# Lipoxin A5

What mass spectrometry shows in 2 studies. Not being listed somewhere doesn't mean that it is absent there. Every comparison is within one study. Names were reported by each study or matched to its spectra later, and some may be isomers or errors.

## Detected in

• feces (Mus musculus); 1 study
• blood plasma (Rattus norvegicus); 1 study

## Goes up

• EPA-FFA vs control diet, in blood plasma of male F344 Pirc rats: 10× (n=7)
• low-dose TP-252 vs control diet, in blood plasma of male F344 Pirc rats: 13× (n=7)
• high-dose TP-252 vs control diet, in blood plasma of male F344 Pirc rats: 35× (n=7)
• high-dose TP-252 plus naproxen vs control diet, in blood plasma of male F344 Pirc rats: 20× (n=7)
• Altered Schaedler Flora colonization vs germ-free, in feces of adult C57BL/6 mice: 15× (n=7)
• specific-pathogen-free microbiota vs germ-free, in feces of adult C57BL/6 mice: 19× (n=6)